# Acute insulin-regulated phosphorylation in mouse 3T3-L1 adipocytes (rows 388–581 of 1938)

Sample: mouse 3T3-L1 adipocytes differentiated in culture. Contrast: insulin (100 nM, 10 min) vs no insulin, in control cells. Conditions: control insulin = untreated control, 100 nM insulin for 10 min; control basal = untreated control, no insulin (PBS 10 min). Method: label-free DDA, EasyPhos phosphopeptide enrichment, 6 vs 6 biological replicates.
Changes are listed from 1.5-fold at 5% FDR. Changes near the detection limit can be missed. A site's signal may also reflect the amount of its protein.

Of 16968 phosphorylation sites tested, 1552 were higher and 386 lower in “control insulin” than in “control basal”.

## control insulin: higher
• Nos3 S632 (Nitric oxide synthase 3) [P70313]; 12×
• Znf106 S470 (Zinc finger protein 106) [O88466]; 12×
• Irs2 S362 (Insulin receptor substrate 2) [P81122]; 12×
• Irs2 S315 (Insulin receptor substrate 2) [P81122]; 12×
• Tlr9 S423 (Toll-like receptor 9) [Q9EQU3]; 12×
• Irs2 T311 (Insulin receptor substrate 2) [P81122]; 12×
• Ints3 S1038 (Integrator complex subunit 3) [Q7TPD0]; 12×
• Hdgf S107 (Hepatoma-derived growth factor) [P51859]; 12×
• Mapk8ip3 S603 (C-Jun-amino-terminal kinase-interacting protein 3) [Q9ESN9]; 12×
• Tns1 S604 (Tensin-1) [E9Q0S6]; 12×
• Tns1 S1054 (Tensin-1) [E9Q0S6]; 12×
• Tor1aip1 S201 (Torsin-1A-interacting protein 1) [Q921T2]; 12×
• Pdzd2 S1818 (PDZ domain-containing protein 2) [E9Q1M1]; 12×
• Pfkfb3 S507 (6-phosphofructo-2-kinase/fructose-2, 6-biphosphatase 3 splice variant 2) [A7UAK5]; 12×
• Irs2 S1190 (Insulin receptor substrate 2) [P81122]; 12×
• Ranbp2 T2341 (E3 SUMO-protein ligase RanBP2) [Q9ERU9]; 12×
• Samd4b T599 (Protein Smaug homolog 2) [Q80XS6]; 12×
• Tbc1d2b S475 (TBC1 domain family member 2B) [Q3U0J8]; 12×
• Bod1l S1470 (Biorientation of chromosomes in cell division protein 1-like 1) [E9Q6J5]; 12×
• Dbndd2 S117 (Dysbindin domain-containing protein 2) [Q9CRD4]; 12×
• Zc3h11a S289 (Zinc finger CCCH domain-containing protein 11A) [Q6NZF1]; 12×
• Chd2 S1727 (Chromodomain-helicase-DNA-binding protein 2) [E9PZM4]; 12×
• Adam17 S788 (Disintegrin and metalloproteinase domain-containing protein 17) [Q9Z0F8]; 12×
• Maf1 S75 (Repressor of RNA polymerase III transcription MAF1 homolog) [Q9D0U6]; 12×
• Araf T181 (Serine/threonine-protein kinase A-Raf) [P04627]; 11×
• Araf S186 (Serine/threonine-protein kinase A-Raf) [P04627]; 11×
• Arhgap22 S397 (Rho GTPase-activating protein 22) [Q8BL80]; 11×
• Akap12 T272 (A-kinase anchor protein 12) [Q9WTQ5]; 11×
• Syne2 S6379 (Nesprin-2) [Q6ZWQ0]; 11×
• Arhgef18 S1384 (Rho guanine nucleotide exchange factor 18) [Q6P9R4]; 11×
• Ubap2l T439 (Ubiquitin-associated protein 2-like) [Q80X50]; 11×
• Plekhg3 S1129 (Pleckstrin homology domain-containing family G member 3) [Q4VAC9]; 11×
• Gga3 S559 (ADP-ribosylation factor-binding protein GGA3) [Q8BMI3]; 11×
• Gripap1 S620 (GRIP1-associated protein 1) [Q8VD04]; 11×
• Eef2k T71 (Eukaryotic elongation factor 2 kinase) [O08796]; 11×
• Tex2 T268 (Testis-expressed protein 2) [Q6ZPJ0]; 11×
• Secisbp2 S229 (Selenocysteine insertion sequence-binding protein 2) [Q3U1C4]; 11×
• Gorab S87 (RAB6-interacting golgin) [Q8BRM2]; 11×
• Zdhhc5 Y396 (Palmitoyltransferase ZDHHC5) [Q8VDZ4]; 11×
• Ccar2 S124 (Cell cycle and apoptosis regulator protein 2) [Q8VDP4]; 11×
• Pcif1 T150 (mRNA (2'-O-methyladenosine-N(6)-)-methyltransferase) [P59114]; 11×
• Phf3 S658 (PHD finger protein 3) [B2RQG2]; 11×
• Bod1l T2890 (Biorientation of chromosomes in cell division protein 1-like 1) [E9Q6J5]; 11×
• Abl2 S936 (Tyrosine-protein kinase ABL2) [Q4JIM5]; 11×
• Pum1 S209 (Pumilio homolog 1) [Q80U78]; 11×
• Bltp1 S3653 (Bridge-like lipid transfer protein family member 1) [A2AAE1]; 11×
• Grb10 T90 (Growth factor receptor-bound protein 10) [Q60760]; 11×
• Tnks1bp1 S1022 (182 kDa tankyrase-1-binding protein) [P58871]; 11×
• Ndrg2 S346 (Protein NDRG2) [Q9QYG0]; 11×
• Maf1 T64 (Repressor of RNA polymerase III transcription MAF1 homolog) [Q9D0U6]; 11×
• Mrtfa T842 (Myocardin-related transcription factor A) [Q8K4J6]; 10×
• Cnst S36 (Consortin) [Q8CBC4]; 10×
• Senp2 S32 and/or S33 (Sentrin-specific protease 2) [Q91ZX6]; 10×
• Ddi2 S194 (Protein DDI1 homolog 2) [A2ADY9]; 10×
• Crtc2 T502 (CREB-regulated transcription coactivator 2) [Q3U182]; 10×
• Rreb1 S1629 (Ras-responsive element-binding protein 1) [Q3UH06]; 10×
• Rhbdf2 S295 (Inactive rhomboid protein 2) [Q80WQ6]; 10×
• Ehbp1l1 S1460 (EH domain-binding protein 1-like protein 1) [Q99MS7]; 10×
• Nfix S265 (Nuclear factor 1 X-type) [P70257]; 10×
• Arhgap29 S1040 (Rho GTPase-activating protein 29) [Q8CGF1]; 10×
• Zc3h7b S342 (Zinc finger CCCH type containing 7B) [F8VPP8]; 10×
• Irs2 S616 (Insulin receptor substrate 2) [P81122]; 10×
• Tpr S2223 (Nucleoprotein TPR) [F6ZDS4]; 9.9×
• Gga2 S414 (ADP-ribosylation factor-binding protein GGA2) [Q6P5E6]; 9.9×
• Mrc2 Y1451 (C-type mannose receptor 2) [Q64449]; 9.9×

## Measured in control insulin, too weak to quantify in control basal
• Kif13b S1378 (Kinesin family member 13B) [A0A286YCV9]; 5/6 replicates
• Dagla S954 (Diacylglycerol lipase-alpha) [Q6WQJ1]; 5/6 replicates
• Znf638 S381 (Zinc finger protein 638) [Q61464]; 6/6 replicates
• Znf687 T377 (Zinc finger protein 687) [Q9D2D7]; 5/6 replicates
• Lpin1 S392 (Phosphatidate phosphatase LPIN1) [Q91ZP3]; 6/6 replicates
• Nectin2 S514 (Nectin-2) [P32507]; 5/6 replicates
• Leo1 S608 (RNA polymerase-associated protein LEO1) [Q5XJE5]; 5/6 replicates
• Afdn S1719 (Afadin) [Q9QZQ1]; 5/6 replicates
• Snx14 S766 (Sorting nexin-14) [Q8BHY8]; 6/6 replicates
• Pom121 S116 (Nuclear envelope pore membrane protein POM 121) [Q8K3Z9]; 6/6 replicates
• Wdr59 S848 (GATOR2 complex protein WDR59) [Q8C0M0]; 6/6 replicates
• Wdr62 S1234 (WD repeat-containing protein 62) [Q3U3T8]; 6/6 replicates
• Aatk S1264 (Serine/threonine-protein kinase LMTK1) [Q80YE4]; 5/6 replicates
• Lyst S669 (Lysosomal-trafficking regulator) [P97412]; 5/6 replicates
• Arid4b S830 (AT-rich interactive domain-containing protein 4B) [A2CG63]; 5/6 replicates
• Fus T331 (RNA-binding protein FUS) [P56959]; 5/6 replicates
• Nckap5l S760 (Nck-associated protein 5-like) [Q6GQX2]; 6/6 replicates
• Tp53bp2 S328 (Apoptosis-stimulating of p53 protein 2) [Q8CG79]; 5/6 replicates
• Khsrp S194 (Far upstream element-binding protein 2) [Q3U0V1]; 5/6 replicates
• Cic S648 (Protein capicua homolog) [Q924A2]; 5/6 replicates
• Relb S552 (Transcription factor RelB) [Q04863]; 5/6 replicates
• Akap8 S201 (A-kinase anchor protein 8) [Q9DBR0]; 5/6 replicates
• Pnpla6 S356 (Patatin-like phospholipase domain-containing protein 6) [Q3TRM4]; 5/6 replicates
• Kmt2c T1917 (Histone-lysine N-methyltransferase 2C) [Q8BRH4]; 5/6 replicates
• Irs2 S1257 (Insulin receptor substrate 2) [P81122]; 6/6 replicates
• Phf2 S650 (Lysine-specific demethylase PHF2) [Q9WTU0]; 6/6 replicates
• Map3k3 S166 (Mitogen-activated protein kinase kinase kinase 3) [Q61084]; 5/6 replicates
• Hprt1 T111 (Hypoxanthine-guanine phosphoribosyltransferase) [P00493]; 5/6 replicates
• Rilpl1 S7 (RILP-like protein 1) [Q9JJC6]; 6/6 replicates
• Cic S454 and/or S457 (Protein capicua homolog) [Q924A2]; 6/6 replicates
• Trim2 S428 (Tripartite motif-containing protein 2) [Q9ESN6]; 5/6 replicates
• Pxn S106 (Paxillin) [Q8VI36]; 6/6 replicates
• Bltp3b S303 (Bridge-like lipid transfer protein family member 3B) [A2RSJ4]; 5/6 replicates
• Hdac4 S398 (Histone deacetylase 4) [Q6NZM9]; 5/6 replicates
• Mcmbp S167 (Mini-chromosome maintenance complex-binding protein) [Q8R3C0]; 5/6 replicates
• Kat7 S52 (Histone acetyltransferase KAT7) [Q5SVQ0]; 5/6 replicates
• Vgll4 S65 (Transcription cofactor vestigial-like protein 4) [Q80V24]; 5/6 replicates
• Mef2d S121 (Myocyte-specific enhancer factor 2D) [Q63943]; 5/6 replicates
• Pja2 S392 (E3 ubiquitin-protein ligase Praja-2) [Q80U04]; 5/6 replicates
• Kctd15 T33 (BTB/POZ domain-containing protein KCTD15) [Q8K0E1]; 5/6 replicates
• Ankrd11 S1070 (Ankyrin repeat domain-containing protein 11) [E9Q4F7]; 6/6 replicates
• Rab35 Y5 (Ras-related protein Rab-35) [Q6PHN9]; 5/6 replicates
• Ppp1r3b S260 (Protein phosphatase 1 regulatory subunit 3B) [Q8C767]; 6/6 replicates
• Dmxl1 S922 (DmX-like protein 1) [Q6PNC0]; 6/6 replicates
• Cdc42ep2 S101 (Cdc42 effector protein 2) [Q8JZX9]; 6/6 replicates
• Ppp1r13l S113 (RelA-associated inhibitor) [Q5I1X5]; 6/6 replicates
• Znf687 S1120 (Zinc finger protein 687) [Q9D2D7]; 5/6 replicates
• Fam110c S278 (Protein FAM110C) [Q8VE94]; 5/6 replicates
• Mknk2 S231 (MAP kinase-interacting serine/threonine-protein kinase 2) [Q8CDB0]; 6/6 replicates
• Chd1 S1619 (Chromodomain-helicase-DNA-binding protein 1) [P40201]; 6/6 replicates
• Kmt2c S2811 (Histone-lysine N-methyltransferase 2C) [Q8BRH4]; 6/6 replicates
• Tbc1d4 S814 and/or S817 (TBC1 domain family member 4) [Q8BYJ6]; 6/6 replicates
• Ccdc88a T1821 (Girdin) [Q5SNZ0]; 6/6 replicates
• Errfi1 S72 (ERBB receptor feedback inhibitor 1) [Q99JZ7]; 5/6 replicates
• Phf3 S839 (PHD finger protein 3) [B2RQG2]; 6/6 replicates
• Cep135 T1134 (Centrosomal protein of 135 kDa) [Q6P5D4]; 5/6 replicates
• Pcf11 S645 (Pre-mRNA cleavage complex 2 protein Pcf11) [G3X9Z4]; 6/6 replicates
• Jag1 S1154 (Protein jagged-1) [Q9QXX0]; 5/6 replicates
• Bod1l S795 (Biorientation of chromosomes in cell division protein 1-like 1) [E9Q6J5]; 6/6 replicates
• Dock11 S1350 (Dedicator of cytokinesis protein 11) [A2AF47]; 6/6 replicates
• Rtf1 S702 (RNA polymerase-associated protein RTF1 homolog) [A2AQ19]; 6/6 replicates
• Aifm1 T525 (Apoptosis-inducing factor 1, mitochondrial) [Q9Z0X1]; 5/6 replicates
• Stard9 S3664 and/or S3669 (StAR-related lipid transfer protein 9) [Q80TF6]; 5/6 replicates
• Epb41 S678 (Protein 4.1) [P48193]; 6/6 replicates
• Hycc2 S508 (Hyccin 2) [Q8C729]; 6/6 replicates

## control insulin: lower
• Stim1 T665 (Stromal interaction molecule 1) [P70302]; 2.9×
• Rnf213 T2230 (E3 ubiquitin-protein ligase RNF213) [E9Q555]; 2.9×
• Cc2d1b S484 (Coiled-coil and C2 domain-containing protein 1B) [Q8BRN9]; 2.9×
• Tnks1bp1 S429 (182 kDa tankyrase-1-binding protein) [P58871]; 2.9×
• Rbsn S225 (Rabenosyn-5) [Q80Y56]; 2.9×
• Irf2bp2 T387 (Interferon regulatory factor 2-binding protein 2) [E9Q1P8]; 2.9×
• Brd8 S456 (Bromodomain-containing protein 8) [Q8R3B7]; 2.8×
• Arel1 S339 (Apoptosis-resistant E3 ubiquitin protein ligase 1) [Q8CHG5]; 2.8×
• Map9 S414 (Microtubule-associated protein 9) [Q3TRR0]; 2.8×
• Sh3pxd2a S1034 (SH3 and PX domain-containing protein 2A) [O89032]; 2.8×
• Snapin S10 (SNARE-associated protein Snapin) [Q9Z266]; 2.8×
• Epb41l1 S461 and/or S466 (Band 4.1-like protein 1) [Q9Z2H5]; 2.8×
• Ybx3 S328 (Y-box-binding protein 3) [Q9JKB3]; 2.8×
• Ahnak S5508 (AHNAK nucleoprotein) [E9Q616]; 2.8×
• Sh3bp4 S278 (SH3 domain-binding protein 4) [Q921I6]; 2.8×
• Bcl9l S931 (B-cell CLL/lymphoma 9-like protein) [Q67FY2]; 2.8×
• Prr14 S307 (Proline-rich protein 14) [Q7TPN9]; 2.8×
• Tnrc6b S604 (Trinucleotide repeat-containing gene 6B protein) [Q8BKI2]; 2.7×
• Ksr1 T260 (Kinase suppressor of Ras 1) [Q61097]; 2.7×
• Arid4a S160 (AT-rich interactive domain-containing protein 4A) [F8VPQ2]; 2.7×
• Ptpn14 S620 (Tyrosine-protein phosphatase non-receptor type 14) [Q62130]; 2.7×
• Phrf1 S919 (PHD and RING finger domain-containing protein 1) [A6H619]; 2.7×
• Ralgapa1 S859 (Ral GTPase-activating protein subunit alpha-1) [Q6GYP7]; 2.7×
• Plin1 S433 (Perilipin-1) [Q8CGN5]; 2.7×
• Ahnak T5590 (AHNAK nucleoprotein) [E9Q616]; 2.7×
• Sh2d3c S22 (SH2 domain-containing protein 3C) [Q9QZS8]; 2.6×
• Srcap S579 (Snf2-related CREBBP activator protein) [A0A087WQ44]; 2.6×
• Slain2 S392 (SLAIN motif-containing protein 2) [Q8CI08]; 2.6×
• Zc3h13 S1090 (Zinc finger CCCH domain-containing protein 13) [E9Q784]; 2.6×
• Kbtbd11 S316 (Kelch repeat and BTB domain-containing protein 11) [Q8BNW9]; 2.6×
• Map3k7 S412 (Mitogen-activated protein kinase kinase kinase 7) [Q62073]; 2.6×
• Add3 S673 (Gamma-adducin) [Q9QYB5]; 2.6×
• Lipe S512 (Hormone-sensitive lipase) [P54310]; 2.6×
• Tbc1d4 S604 (TBC1 domain family member 4) [Q8BYJ6]; 2.5×
• Zc3h13 S1093 (Zinc finger CCCH domain-containing protein 13) [E9Q784]; 2.5×
• Clip2 S353 (CAP-Gly domain-containing linker protein 2) [Q9Z0H8]; 2.5×
• Eif4g3 S164 (Eukaryotic translation initiation factor 4 gamma 3) [Q80XI3]; 2.5×
• Vmn1r210 S151 (Vomeronasal type-1 receptor) [Q8R274]; 2.5×
• Ric1 T991 (Guanine nucleotide exchange factor subunit RIC1) [Q69ZJ7]; 2.5×
• Snx2 T101 (Sorting nexin-2) [Q9CWK8]; 2.5×
• Cux1 S1332 (Homeobox protein cut-like 1) [P53564]; 2.5×
• Clasp1 S1088 (CLIP-associating protein 1) [Q80TV8]; 2.5×
• Mast3 S156 (Microtubule-associated serine/threonine-protein kinase 3) [Q3U214]; 2.5×
• Pi4kb S511 (Phosphatidylinositol 4-kinase beta) [Q8BKC8]; 2.5×
• Mycbp2 S2889 (E3 ubiquitin-protein ligase MYCBP2) [Q7TPH6]; 2.5×
• Sipa1l1 S1197 (Signal-induced proliferation-associated 1-like protein 1) [Q8C0T5]; 2.5×
• Pgm1 S117 (Phosphoglucomutase-1) [Q9D0F9]; 2.5×
• Phldb1 S553 (Pleckstrin homology-like domain family B member 1) [Q6PDH0]; 2.4×
• Syap1 S298 (Synapse-associated protein 1) [Q9D5V6]; 2.4×
• Slc4a10 S238 (Sodium-driven chloride bicarbonate exchanger) [Q5DTL9]; 2.4×
• Ksr1 T256 (Kinase suppressor of Ras 1) [Q61097]; 2.4×
• Map1a S1899 (Microtubule-associated protein 1A) [Q9QYR6]; 2.4×
• Irf3 S131 (Interferon regulatory factor 3) [P70671]; 2.4×
• Rc3h1 S535 (Roquin-1) [Q4VGL6]; 2.4×
• Knop1 S57 (Lysine-rich nucleolar protein 1) [Q9Z2Q2]; 2.4×
• Cic S774 (Protein capicua homolog) [Q924A2]; 2.4×
• Rc3h1 S531 (Roquin-1) [Q4VGL6]; 2.4×
• Arid4b S839 (AT-rich interactive domain-containing protein 4B) [A2CG63]; 2.4×
• Irs1 S761 (Insulin receptor substrate 1) [P35569]; 2.4×
• Nup153 S331 (Nuclear pore complex protein Nup153) [E9Q3G8]; 2.4×
• Tanc1 S64 (Protein TANC1) [Q0VGY8]; 2.4×
• Kank2 S174 (KN motif and ankyrin repeat domain-containing protein 2) [Q8BX02]; 2.3×
• Kank2 T178 (KN motif and ankyrin repeat domain-containing protein 2) [Q8BX02]; 2.3×
• Slc33a1 S42 (Acetyl-coenzyme A transporter 1) [Q99J27]; 2.3×